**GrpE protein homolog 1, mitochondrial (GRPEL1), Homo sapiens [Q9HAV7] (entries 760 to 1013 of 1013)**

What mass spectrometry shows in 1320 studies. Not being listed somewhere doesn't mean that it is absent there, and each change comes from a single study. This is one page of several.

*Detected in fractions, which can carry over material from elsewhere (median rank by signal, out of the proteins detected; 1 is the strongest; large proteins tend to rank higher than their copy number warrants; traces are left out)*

  umbilical vein endothelial cells, mitochondria | #190 of 2900 (1 study)
  fibroblasts, mitochondria | #180 of 2300 (1 study)
  HD-MB03 cells, nucleus | #180 of 2200 (1 study)
  U2OS cells, mitochondrial membranes | #260 of 3600 (1 study)
  HEK293 cells, nucleoplasm | #280 of 3700 (2 studies, 210 to 360)
  MDA-MB-231 cells, mitochondria | #220 of 2100 (1 study)
  MCF-12F cells, mitochondria | #220 of 2100 (1 study)
  induced pluripotent stem cells, mitochondria-enriched membranes | #280 of 3300 (1 study)
  T47D cells, mitochondria | #280 of 2100 (1 study)
  fibroblasts, mitochondria-enriched membranes | #340 of 3100 (1 study)
  MOLM-13 cells, mitochondria | #300 of 2100 (1 study)
  BLaER1 cells, chromatin | #450 of 4800 (1 study)
  MDA-MB-231 cells, membranes | #440 of 4300 (1 study)
  PC-3 cells, membranes | #460 of 4600 (1 study)
  MCF-7 cells, culture medium | #160 of 580 (1 study)
  MCF7 cells, membrane and organelle fraction | #320 of 1800 (1 study)
  fibroblasts, organelles | #610 of 6700 (1 study)
  brain, sarkosyl-insoluble fraction | #400 of 2500 (1 study)
  HEK293F cells, microsomes | #470 of 3500 (1 study)
  DOK cells, migrasomes | #380 of 2300 (1 study)
  MIA PaCa-2 cells, soluble fraction | #370 of 2000 (1 study)
  fibroblasts, organelles (Homo sapiens with Murine respirovirus) | #680 of 6700 (1 study)
  SH-SY5Y cells, mitochondria | #460 of 3000 (1 study)
  HCT116 cells, nucleus | #550 of 4100 (2 studies, 510 to 580)
  BxPC-3 cells, culture medium | #500 of 2600 (1 study)
  apoptotic bodies, extracellular vesicles | #470 of 2200 (1 study)
  16HBE14o- cells, microvesicles | #640 of 3800 (1 study)
  glioblastoma cells, mitochondria-associated membranes | #930 of 7500 (1 study)
  K562 cells, NP-40-soluble fraction | #790 of 5400 (1 study)
  HCT116 cells, cytoplasm | #630 of 3200 (1 study)
  MDS-L cells, nucleus | #540 of 2400 (1 study)
  fibroblasts, nucleus | #920 of 6600 (1 study)
  K562 cells, mitochondria insoluble fraction | #590 of 2700 (1 study)
  HEK293 cells, soluble fraction | #790 of 4300 (1 study)
  KM12L4a cells, culture medium | #640 of 2700 (1 study)
  COLO 205 cells, culture medium | #580 of 2200 (1 study)
  fibroblasts, nucleus (Homo sapiens with Murine respirovirus) | #1000 of 6600 (1 study)
  naive pluripotent stem cells, chromatin | #930 of 5600 (1 study)
  engineered vascular tissue, ECM-enriched extract (guanidine) | #1100 of 7800 (1 study)
  engineered vascular tissue, soluble extract | #1100 of 8100 (1 study)
  NCI-H358 cells in decellularized lung scaffold, extracellular matrix extract (Homo sapiens with Rattus norvegicus) | #720 of 3000 (1 study)
  IMR-90 cells, soluble fraction | #1100 of 7100 (1 study)
  HUVEC, culture medium | #760 of 3100 (1 study)
  LAPC-4 cells, extracellular vesicles | #1000 of 5600 (1 study)
  K562 cells, lysosomes | #850 of 3700 (1 study)
  SU-DHL-5 cells, chromatin | #840 of 3400 (1 study)
  lung cancer cell lines, culture medium | #950 of 4100 (1 study)
  ASC52telo cells, extracellular vesicles | #940 of 3700 (1 study)
  pancreatic ductal adenocarcinoma cells, secretome | #890 of 3100 (1 study)
  pancreatic cancer cell lines, culture medium | #1000 of 4100 (1 study)
  LS1034 cells, culture medium | #1200 of 5700 (1 study)
  Huh7 cells, cytoplasm | #1300 of 5700 (1 study)
  SW480 cells, culture medium | #1300 of 5100 (1 study)
  colorectal cancer cell lines, culture medium | #1100 of 4100 (1 study)
  cancer-associated fibroblasts, culture medium | #1200 of 4100 (1 study)
  foreskin fibroblasts, cytoplasm | #1500 of 5900 (1 study)
  cerebral cortex, synaptoneurosomes | #1500 of 5400 (1 study)
  HBEC34-KT cells, culture medium | #1400 of 5000 (1 study)
  metastatic melanoma tissue, extracellular vesicles | #1600 of 6000 (1 study)
  spinal cord, synaptoneurosomes | #1600 of 5500 (1 study)
  HEK293F cells, cytoplasm | #1700 of 5700 (1 study)

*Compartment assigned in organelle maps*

  mitochondrion | U2OS cells, NCI-H1975 cells, NCI-H2009 cells, MRC-5 cells, fibroblasts, HFFF2 cells, liver, HEK293 cells, SGBS adipocytes, THP-1 cells, iNeurons, iPSC-CMs, CFBE41o- cells, A549 cells

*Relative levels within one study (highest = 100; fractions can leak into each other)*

  HBMEC/ciB cells plasma membrane 100, HBMEC/ciB cells crude membranes 100, hCMEC/D3 cells plasma membrane 48, hCMEC/D3 cells crude membranes 48
  BT-549 cells 100, LCC2 cells 98, HCC1954 cells 92, HCC1937 cells 88, down to HCC70 cells 57
  HCC2157 cells 100, HCC1599 cells 90, HCC1937 cells 84, BT-549 cells 74, down to MDA-MB-453 cells 40
  hepatocytes 100, Kupffer cells 28, hepatic stellate cells 28, liver sinusoidal endothelial cells 27
  RKO cells 100, HT-29 cells 67, induced pluripotent stem cells 39
  HL-60 cells 100, SKM-1 cells 66, OCI-AML2 cells 62, PLB-985 cells 53, down to RS4;11 cells 12
  SK-MEL-1 cells 100, A375 cells 45, SH-4 cells 39, SK-MEL-3 cells 37, down to RPMI-7951 cells 26
  SU.86.86 cells 100, KYSE-270 cells 78, TT cells 31, COR-L24 cells 11
  fractions of trophectoderm stem cells: nanovesicles 100, whole 48, extracellular vesicles 23
  HCT116 cells 100, HEK293T cells 77, U2OS cells 62, RPE1 cells 48
  PH5CH hepatocytes 100, Huh7 cells 88, HLE cells 86, HLF cells 84, down to SNU-387 cells 38
  NCI-H1975 cells 100, MCF7 cells 92, NCI-H2030 cells 82, BLM cells 72, down to LPS141 cells 35
  AsPC-1 cells 100, MIA PaCa-2 cells 98, Panc 10.05 cells 92, SW1990 cells 87, down to HPAC cells 24
  PH5CH cells 100, Huh7 cells 88, PH5CM-LTb1 cells 87, HLE cells 86, down to SNU-387 cells 38
  GIN28 cells 100, GIN8 cells 93, astrocytes 90, GIN31 cells 40
  OVSAHO cells 100, A2780 cells 87, ES-2 cells 80, JHOC-5 cells 79, down to CaOV3 cells 38
  fractions of neural stem cells: cytosol 100, whole 87, nucleus 34
  NOMO-1 cells 100, K562 cells 51, MOLM-16 cells 31
  MCF10A cells 100, BT-549 cells 43, MDA-MB-231 cells 38
  fractions of HEK293T cells: whole 100, REEP5-positive ER membrane vesicles 45, microsomes 35
  fractions of HEK293T cells: whole 100, SEC61b-positive ER membrane vesicles 37, microsomes 25
  fractions of MDA-MB-231 cells: motile vesicles 100, blebbisomes 51, large extracellular vesicles 14, small extracellular vesicles 2

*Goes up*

  22Rv1 prostate cancer cells vs benign RWPE-1 cells, both in MEM, in human 22Rv1 prostate cancer cells vs human RWPE-1 benign prostate epithelial cells: 1.5× (n=3)
  CR-1-31-B (10 nM, 36 h) vs DMSO, in human A375 melanoma cells: 1.7× (n=4)
  adrenocortical tumour vs normal adrenal tissue, in adrenal gland tissue from children: 1.6× (n=32)
  SARS-CoV-2 infection vs mock, in primary human brain astrocytes cultured from healthy cortical tissue: 1.5× (n=3)
  HIV-1 and SARS-CoV-2 co-infection vs mock, in primary human brain astrocytes cultured from healthy cortical tissue: 1.3× (n=3)
  EBV infection (2 days) vs uninfected, in primary B cells isolated from human peripheral blood and cultured: 2.4× (n=3)
  EBV infection (4 days) vs uninfected, in primary B cells isolated from human peripheral blood and cultured: 2.3× (n=3)
  EBV infection (7 days) vs uninfected, in primary B cells isolated from human peripheral blood and cultured: 2× (n=3)
  EBV infection (14 days) vs uninfected, in primary B cells isolated from human peripheral blood and cultured: 1.8× (n=3)
  EBV infection (28 days) vs uninfected, in primary B cells isolated from human peripheral blood and cultured: 1.5× (n=3)
  ARDS vs healthy control, in sorted CD14++CD16- classical blood monocytes of adults: 3× (n=4)
  adipogenic differentiation (14 days) vs undifferentiated, in human bone marrow-derived mesenchymal stromal cells expanded in culture: 1.7× (n=5)
  24 h after BCR stimulation vs before stimulation, in primary chronic lymphocytic leukemia B cells from peripheral blood of patients, cultured ex vivo: 1.5× (n=6)
  48 h after BCR stimulation vs before stimulation, in primary chronic lymphocytic leukemia B cells from peripheral blood of patients, cultured ex vivo: 2.1× (n=6)
  96 h after BCR stimulation vs before stimulation, in primary chronic lymphocytic leukemia B cells from peripheral blood of patients, cultured ex vivo: 2.8× (n=6)
  interferon gamma (600 ng/ml, 48 h) vs DMSO vehicle control, in colorectal cancer patient-derived organoid cells expanded in culture: 1.7× (n=3)
  STM METTL3 inhibitor vs DMSO, in cultured human cells: 1.4× (n=4)
  rosiglitazone vs solvent control, in adipocytes differentiated in culture from stromal vascular fraction cells of human subcutaneous adipose tissue: 3.7× (n=7)
  toxic epidermal necrolysis vs healthy skin, in pan-cytokeratin-positive keratinocytes laser-microdissected from FFPE skin biopsies of people: 2.2× (n=5)
  HSV-1 infection 48 h vs 0 h, in human gingival fibroblasts cultured in vitro: 1.7× (n=3)
  HSV-1 infection 72 h vs 0 h, in human gingival fibroblasts cultured in vitro: 1.7× (n=3)
  5 µM FRB56 vs untreated, in patient-derived GNS166 glioma stem cells cultured as adherent neural stem cell cultures: 1.6× (n=4)
  hypoxia (1% O2, 1 week) vs normoxia (21% O2), in human HEK293 wild-type cells: 1.5× (n=3)
  day 20 of HC3X differentiation vs day 0 undifferentiated, in human induced pluripotent stem cells undergoing hepatogenic differentiation: 2× (n=4)
  HCMV infection (48 h) vs mock, in wild-type cells, in human HFF-1 foreskin fibroblasts: 1.7× (n=4)
  HCMV infection (72 h) vs mock, in wild-type cells, in human HFF-1 foreskin fibroblasts: 2.1× (n=4)
  HCMV infection (72 h) vs mock, in ZAP knockout cells, in human HFF-1 foreskin fibroblasts: 2.1× (n=4)
  narciclasine (24 h) vs DMSO, in human HMC3 microglial cells: 1.6× (n=3)
  Torin2 (24 h) vs DMSO, in human HMC3 microglial cells: 1.7× (n=3)
  replicative senescent vs proliferative, in NP-40-insoluble fraction of human IMR90 lung fibroblasts: 2.3× (n=4)
  replicative senescent vs proliferative, both ATP-supplemented, in NP-40-insoluble fraction of human IMR90 lung fibroblasts: 2× (n=4)
  Inflachromene (5 days) vs untreated, in proliferative early-passage human IMR90 lung fibroblasts: 2.2× (n=3)
  lesional vs non-lesional skin of psoriasis patients, in laser-microdissected inner epidermis (excluding stratum corneum) of human skin biopsies: 1.5× (n=8)
  lesional psoriasis skin vs healthy control skin, in laser-microdissected inner epidermis (excluding stratum corneum) of human skin biopsies: 1.5× (n=8)
  day 7 of differentiation vs day 0 iPSCs, in human Ff-I01 iPSCs differentiated into hepatocyte-like cells in 2D culture: 1.4× (n=3)
  day 13 of differentiation vs day 0 iPSCs, in human Ff-I01 iPSCs differentiated into hepatocyte-like cells in 2D culture: 1.5× (n=3)
  day 17 of differentiation vs day 0 iPSCs, in human Ff-I01 iPSCs differentiated into hepatocyte-like cells in 2D culture: 5.1× (n=2)
  day 21 of differentiation vs day 0 iPSCs, in human Ff-I01 iPSCs differentiated into hepatocyte-like cells in 2D culture: 3.7× (n=3)
  chronic BRAF-inhibitor resistant vs parental, both DMSO-treated, in human K029A melanoma cells: 2.7× (n=3)
  RUNX1 depletion vs control, in RNA-crosslinked protein interphase (OOPS) from human KU812 cells: 1.6× (n=3)
  LNCaP prostate cancer cells vs benign RWPE-1 cells, both in MEM, in human LNCaP prostate cancer cells vs human RWPE-1 benign prostate epithelial cells: 2.6× (n=3)
  stimulation (anti-CD3/CD28, IL-12, IL-18, 18 h) vs IL-2 only, in IL-2 expanded human MAIT cells isolated from blood and cultured: 1.5× (n=4)
  tamoxifen-resistant (TAMR) vs parental, both serum-starved and unstimulated, in human MCF7 breast cancer cells: 1.7× (n=3)
  palbociclib (7 days) vs DMSO, in serum-free culture medium of human MDA-MB-231 breast cancer cells: 1.6× (n=3)
  Melbourne Medium vs conventional DMEM, both in 2D culture, in human MDA-MB-231 breast cancer cells: 1.5× (n=4)
  E14 (1 µM, 18 h) vs DMSO, in human MM.1S multiple myeloma cells: 2.2× (n=4)
  IGF1 supplementation vs none, day 3 of differentiation, in primary human myotubes differentiated in culture from skeletal muscle myoblasts in serum-free medium: 1.8× (n=4)
  IGF1 supplementation vs none, day 5 of differentiation, in primary human myotubes differentiated in culture from skeletal muscle myoblasts in serum-free medium: 2.5× (n=4)
  IGF1 supplementation vs none, day 7 of differentiation, in primary human myotubes differentiated in culture from skeletal muscle myoblasts in serum-free medium: 1.6× (n=4)
  IGF1 supplementation vs none, day 8 of differentiation, in primary human myotubes differentiated in culture from skeletal muscle myoblasts in serum-free medium: 1.9× (n=4); this study has 3 more such comparisons
  day 59 duct-like organoids vs day 13 pancreatic progenitors, in pancreatic cells differentiated in vitro from human embryonic stem cell line HUES8: 1.7× (n=3)
  enlarged cells vs contact-inhibited cells, both in palbociclib for 6 days, in human RPE1 cells arrested in G1 with palbociclib: 1.3× (n=3)
  rosiglitazone vs DMSO (8 days), in in vitro differentiated human SGBS adipocytes: 1.9× (n=3)
  10 µM TBBPA vs DMSO (8 days), in in vitro differentiated human SGBS adipocytes: 1.6× (n=4)
  10 µM TBBPS vs DMSO (8 days), in in vitro differentiated human SGBS adipocytes: 1.9× (n=4)
  differentiation for 10 days vs undifferentiated, wild type, in human SH-SY5Y neuroblastoma cells: 1.6× (n=3)
  10-fold excess cysteine vs complete medium (24 h), in human SKBR3 cells: 1.6× (n=3)
  long-term endurance training vs untrained, in men, in vastus lateralis skeletal muscle of adult men: 1.4× (n=9)
  long-term endurance training vs untrained, in women, in vastus lateralis skeletal muscle of adult women: 1.4× (n=8)
  7 days after wounding vs 1 day after wounding, in full-thickness skin biopsies from leg wounds of healthy older adults: 1.6× (n=14)
  FB23-2 (8 µM, 24 h) vs DMSO, in patient-derived SU-DIPGXIII diffuse midline glioma cells: 2× (n=3)
  chronic vs acute stimulation at day 8, in in vitro stimulated primary human T cells: 2.6× (n=3)
  temozolomide for 6 days vs untreated, in human U251 glioblastoma cells under continuous temozolomide treatment: 1.7× (n=5)
  CPSF6 knockdown vs non-silencing control, both at 37 °C, in human U-2 OS osteosarcoma cells: 2.1× (n=4)
  CPSF6 knockdown vs non-silencing control, both at 32 °C, in human U-2 OS osteosarcoma cells: 1.6× (n=4)
  CPSF6 knockdown vs non-silencing control, both at 39 °C, in human U-2 OS osteosarcoma cells: 2× (n=4)
  TBXT-inhibiting DARPin D4 vs control DARPin E3_5, both with non-targeting sgRNA, in human UM-Chor1 chordoma cells expressing Cas9: 1.8× (n=3)
  TBXT-inhibiting DARPin D4 vs control DARPin E3_5, both with IGFBP3 knockout, in human UM-Chor1 chordoma cells expressing Cas9: 2× (n=3)
  etoposide-resistant WERI-ETOR vs parental WERI-RB1, in human WERI-RB1 retinoblastoma cells: 1.5× (n=5)

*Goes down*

  novel reassortant OROV infection vs mock, in brain organoids derived from human induced pluripotent stem cells: 2.1× (n=3)
  BT-549 triple-negative breast cancer cells vs non-tumorigenic MCF-10A cells, in human BT-549 breast cancer cells vs human MCF-10A breast epithelial cells: 2.2× (n=9)
  day 25 vs day 0 of differentiation, in human cerebral organoids derived from stem cells: 1.7× (n=4)
  day 43 vs day 0 of differentiation, in human cerebral organoids derived from stem cells: 1.6× (n=4)
  day 70 vs day 0 of differentiation, in human cerebral organoids derived from stem cells: 1.7× (n=4)
  day 120 vs day 0 of differentiation, in human cerebral organoids derived from stem cells: 1.7× (n=4)
  neoplastic parenchyma vs histologically healthy acinar parenchyma, in microdissected parenchymal regions of pancreas from pancreatic ductal adenocarcinoma patients: 13× (n=9)
  cerebral amyloid angiopathy vs non-demented controls (Braak 0-3), in frontal cortex tissue homogenates from human donors: 1.9× (n=5)
  CSC-enriched spheroids in serum-free 3D culture vs adherent parental cells in serum-containing medium, in human HCT116 colorectal cancer cells: 2.3× (n=3)
  COX6B1 knockout vs wild type, in human HEK293 cells: 1.6× (n=3)
  ATP5F1B knockout vs wild type, in human HEK293 cells: 1.5× (n=3)
  HNF4A DNA-binding domain deletion vs wild type, at day 9, in hepatic progenitor cells (day 9 of differentiation) derived from human embryonic stem cells: 2.1× (n=4)
  HNF4A DNA-binding domain deletion vs wild type, at day 16, in immature hepatocytes (day 16 of differentiation) derived from human embryonic stem cells: 2× (n=4)
  miR-940 overexpression vs control pre-miR transfection, in human HT-1080 fibrosarcoma cells: 1.7× (n=4)
  Ngn2-induced neurons (18 days) vs hiPSCs, in human hiPSC-derived Ngn2-induced neurons vs human hiPSCs: 2.6× (n=2)
  day 4 vs day 0 of neuronal differentiation, in H9 human embryonic stem cells differentiating into induced neurons by NGN2 induction: 1.4× (n=2)
  day 6 vs day 0 of neuronal differentiation, in H9 human embryonic stem cells differentiating into induced neurons by NGN2 induction: 1.4× (n=2)
  day 8 vs day 0 of neuronal differentiation, in H9 human embryonic stem cells differentiating into induced neurons by NGN2 induction: 1.6× (n=2)
  day 10 vs day 0 of neuronal differentiation, in H9 human embryonic stem cells differentiating into induced neurons by NGN2 induction: 1.5× (n=2)
  day 12 vs day 0 of neuronal differentiation, in H9 human embryonic stem cells differentiating into induced neurons by NGN2 induction: 1.7× (n=2)
  passage 0 vs day 17 of differentiation, in human induced pluripotent stem cells differentiated into keratinocytes in culture: 1.7× (n=5)
  MYLIP knockdown vs non-targeting control, in lysosomes isolated by Lyso-IP from human K562 CRISPRi cells (total lysosomal extract): 1.4× (n=3)
  ATP6V1E1 knockdown vs non-targeting control, in lysosomes isolated by Lyso-IP from human K562 CRISPRi cells (total lysosomal extract): 1.3× (n=3)
  hepatocellular carcinoma tumor vs adjacent non-tumor tissue, in liver tissue from patients with hepatocellular carcinoma: 1.8× (n=124)
  lymphocyte-rich hepatocellular carcinoma vs adjacent normal tissue, in formalin-fixed paraffin-embedded liver tissue from patients with hepatocellular carcinoma: 1.7× (n=13)
  severe alcohol-related hepatitis vs healthy liver, in RIPA-soluble protein fraction of human liver tissue: 1.5× (n=11)
  day 15 of differentiation vs day 0, wild type, in human LUHMES cells differentiated towards neurons in culture: 3.1× (n=3)
  co-culture with neural progenitor cells vs spheroids alone, in human MCF-7 breast cancer cells FACS-sorted from 3D spheroids: 1.6× (n=4)
  TR-57 (150 nM, 48 h) vs DMSO vehicle, in human MDA-MB-231 triple-negative breast cancer cells: 19× (n=11)
  MDA-MB-231 triple-negative breast cancer cells vs non-tumorigenic MCF-10A cells, in human MDA-MB-231 breast cancer cells vs human MCF-10A breast epithelial cells: 2.5× (n=9)
  neural progenitor cells vs pluripotent stem cells, in neural progenitor cells differentiated from human induced pluripotent stem cells vs human induced pluripotent stem cells: 1.8× (n=6)
  day 21 neural stem cells vs day 0 iPSCs, in 3D neural stem cell spheroids derived from human SBAD2 iPSCs by neural induction vs human SBAD2 induced pluripotent stem cells: 2× (n=5)
  day 3 vs day 0 of neuronal induction, 2D culture, in human ReNcell neural stem cells differentiated into neurons: 1.7× (n=2)
  day 8 vs day 0 of neuronal induction, 2D culture, in human ReNcell neural stem cells differentiated into neurons: 2× (n=2)
  day 18 vs day 0 of neuronal induction, 2D culture, in human ReNcell neural stem cells differentiated into neurons: 1.8× (n=2)
  day 3 vs day 0 of neuronal induction, 3D culture, in human ReNcell neural stem cells differentiated into neurons: 1.4× (n=2); this study has 2 more such comparisons
  retinoic acid (7 days) vs vehicle, in human SH-SY5Y neuroblastoma cells: 1.7× (n=3)
  differentiated vs undifferentiated, wild type, in human SH-SY5Y neuroblastoma cells: 1.8× (n=3)
  MZ1-resistant vs parental, in human SUM159 breast cancer cells: 1.5× (n=4)
  hypospermatogenesis vs obstructive azoospermia with normal spermatogenesis, in formalin-fixed paraffin-embedded testis biopsies from men with azoospermia: 1.8× (n=9)
  Sertoli cell only syndrome vs obstructive azoospermia with normal spermatogenesis, in formalin-fixed paraffin-embedded testis biopsies from men with azoospermia: 1.6× (n=9)
  TNF plus cycloheximide (24 h) vs before treatment, in culture supernatant of human THP-1 cells: 1.9× (n=4)
  2% DMSO vs N2B27 medium without DMSO, in human naive pluripotent stem cells differentiated in 2D culture toward trophectoderm: 2.1×
  TNF plus Smac mimetic plus IDN-6556 (3 h) vs untreated, in culture supernatant of human U937 cells: 2.8× (n=4)
  IDN-6556 added to TNF plus Smac mimetic (3 h), in culture supernatant of human U937 cells: 2.7× (n=4)

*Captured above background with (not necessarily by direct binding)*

  3xFLAG-AMBRA1 pull-down vs 3xFLAG alone, in anti-FLAG pull-downs from human CHLA-06 atypical teratoid rhabdoid tumor cells: 2.1× (n=5)
  COX4-Flag pull-down vs COA7 knockout control, in anti-FLAG pull-downs from human cultured cells: 2.3× (n=3)
  TOM20-miniTurbo BioID vs CPT1A-miniTurbo BioID control, in streptavidin pull-downs of biotinylated proteins from human HCT116 cells expressing endogenous miniTurbo fusions: 2.4× (n=2)
  GTPBP8-BirA* vs mitochondrial targeting sequence-BirA* control, in streptavidin pull-downs of biotinylated proteins from mitochondria of human HEK293 Flp-In T-REx cells expressing BirA* fusions: 3× (n=3)
  GTPBP8 S124A-BirA* vs mitochondrial targeting sequence-BirA* control, in streptavidin pull-downs of biotinylated proteins from mitochondria of human HEK293 Flp-In T-REx cells expressing BirA* fusions: 2.3× (n=3)
  MTS-APEX2 labelling pull-down vs negative control, in streptavidin pull-downs of biotin-labelled proteins from human HEK293 cells expressing mitochondrial matrix-targeted APEX2: 170× (n=3)
  YAP1 antibody IP in parental cells vs YAP1 antibody IP in YAP1 knockout cells, in endogenous immunopurifications from human HEK293A cells: 2.1× (n=3)
  BmTyr with Cu labeling vs untransfected, in human HEK293T cells, nucleus proximity-labeling samples: quantified only in BmTyr Cu (n=3)
  anti-SSBP1 antibody vs control IgG, in antibody-guided proximity-labeling pull-downs from human HEK293T cells: 8.7× (n=3)
  FLAG-SCRIB pull-down vs control pull-down, in anti-FLAG pull-downs from human HEK293T cells: 44× (n=9)
  GFP-TRIB2 pull-down vs GFP alone, in anti-GFP pull-downs from human HEK293T cells transiently expressing GFP-fusion proteins: quantified only in TRIB2 (n=3)
  3xFLAG-DIDO1 pull-down vs empty vector, in anti-FLAG pull-downs from human HEK293T cells transiently transfected with 3xFLAG constructs: quantified only in DIDO1 (n=3)
  3xFLAG-DIDO1 ΔN pull-down vs empty vector, in anti-FLAG pull-downs from human HEK293T cells transiently transfected with 3xFLAG constructs: quantified only in DIDO1 ΔN (n=3)
  3xFLAG-DIDO3 pull-down vs empty vector, in anti-FLAG pull-downs from human HEK293T cells transiently transfected with 3xFLAG constructs: quantified only in DIDO3 (n=3)
  3xFLAG-DIDO3 ΔN pull-down vs empty vector, in anti-FLAG pull-downs from human HEK293T cells transiently transfected with 3xFLAG constructs: quantified only in DIDO3 ΔN (n=3)
  SunTag-tagged PFN1 C71G vs untagged PFN1 C71G, in streptavidin pull-downs from methanol-fixed human HEK293T cells expressing profilin 1 variants, labelled in trans with antibody-APEX2: 3× (n=3)
  SunTag-tagged PFN1 M114T vs untagged PFN1 M114T, in streptavidin pull-downs from methanol-fixed human HEK293T cells expressing profilin 1 variants, labelled in trans with antibody-APEX2: 3× (n=3)
  NUDT5-3xFlag pull-down vs untagged control pull-down, in anti-FLAG pull-downs from human HEK293T cells: 4.9× (n=3, technical repeats)
  NUDT5 Y74F-3xFlag pull-down vs untagged control pull-down, in anti-FLAG pull-downs from human HEK293T cells: 3.1× (n=3, technical repeats)
  EV RNA-tagged pull-down vs control, 3 h co-incubation, in RNA-binding protein pull-downs from human Jurkat T cells co-incubated with EVs from RBE cells: 4.6× (n=3)
  TRIM24 pull-down vs IgG, in RIME pull-downs from human MCF-7 cells: quantified only in MCF-7 TRIM24 (n=4)
  BirA-KINDLIN3 vs wild type, both with biotin, in streptavidin pull-downs from human NB4 promyelocytic leukemia cells differentiated with ATRA for 7 days: quantified only in BirA-KINDLIN3 + biotin (n=3)

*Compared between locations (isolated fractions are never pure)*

  embryonal carcinoma cells vs foreskin fibroblasts, in Homo sapiens: 1.8× higher (n=3)
  primary adipocytes vs stromal vascular fraction, in Homo sapiens: 1.8× higher (n=7)
  immune-enriched vs tumor-enriched cellular neighborhood, in archival FFPE triple-negative breast cancer tissue, laser-microdissected cellular neighborhoods: 2× lower (n=4)
  membrane/organelle fraction vs cytosol, resting cells, in Homo sapiens CD4+ T cells: 5× higher (n=3)
  nucleus vs cytoplasm in mock-infected cells, in Homo sapiens cultured cells: 14× lower (n=4)
  cultured fibroblasts vs cultured keratinocytes, in Homo sapiens: 4.3× lower (n=5)
  nuclear vs cytoplasmic fraction, mock-infected, in Homo sapiens foreskin fibroblasts: 1.5× lower (n=3)
  HBMEC/ciB vs hCMEC/D3 plasma membrane, in Homo sapiens plasma membrane: 1.8× higher (n=3)
  nuclear fraction vs cytoplasmic fraction, in Homo sapiens HEK293F cells: quantified only in cytoplasm input (n=4)
  microsomes vs cell lysate, in human HEK293T cells expressing cleavable epitope-tagged REEP5: 2.9× lower (n=3)
  microsomes vs cell lysate, in human HEK293T cells expressing cleavable epitope-tagged SEC61b: 4.2× lower (n=3)
  hepatic stellate cells vs hepatocytes, in Homo sapiens: 3× lower (n=3)
  HT-29 cells vs iPSCs, in Homo sapiens: 1.7× higher (n=3)
  neurites vs somata, wild-type ZNF804A, in Homo sapiens iPSC-derived cortical neurons: 1.7× lower (n=5)
  KURAMOCHI vs OVSAHO cells, in Homo sapiens: 1.6× lower (n=6)
  KURAMOCHI vs CAOV3 cells, in Homo sapiens: 1.7× higher (n=6)
  left atrium vs left ventricle, in human heart tissue biopsies from patients undergoing mitral valve surgery: 1.9× lower (n=3)
  liver sinusoidal endothelial cells vs hepatocytes, in Homo sapiens: 3.5× lower (n=3)
  low-density vs normal-density neutrophils, both from G-CSF-treated donors, in Homo sapiens: 4× higher (n=6)
  MCF-7 vs HEK293 cells, in Homo sapiens: 2.1× higher (n=3)
  MoVes vs small EVs, in extracellular vesicles from human MDA-MB-231 breast cancer cells: 68× higher (n=3)
  nucleus vs whole cell input, in human neural stem cells: 2.4× lower (n=4)
  nucleus vs cytosol, in human neural stem cells: 2.8× lower (n=4)
  hSYN1::dTomato+ neurons vs SOX2::EGFP+ progenitors at day 120, in Homo sapiens: 1.3× higher (n=3)
  ductal organoids vs exocrine tissue, in Homo sapiens: 2.8× higher (n=2)
  stroma vs tumor epithelium, in Homo sapiens: 2.4× lower (n=15)
  RKO cells vs iPSCs, in Homo sapiens: 2.5× higher (n=3)
  SCC-25 cells vs HSC-6 cells, in Homo sapiens: 2.5× lower (n=3)
  skull vs pelvis, in Homo sapiens: 1.5× higher (n=15)
  small extracellular vesicles vs cell lysate, in human SW480 colorectal cancer cells: quantified only in SW480 lysate (n=3)
  small membrane-bound remnants vs cell lysate, in human SW480 colorectal cancer cells: 3.1× lower (n=3)
  small membrane-bound remnants vs cell lysate, in human SW620 colorectal cancer cells: 2.1× lower (n=3)
  extracellular vesicles vs whole cell lysate, in Homo sapiens trophectoderm stem cells: 1.9× lower (n=6)
  white matter vs cortex in control brain, in laser-microdissected formalin-fixed post-mortem human brain tissue: 1.8× lower (n=3)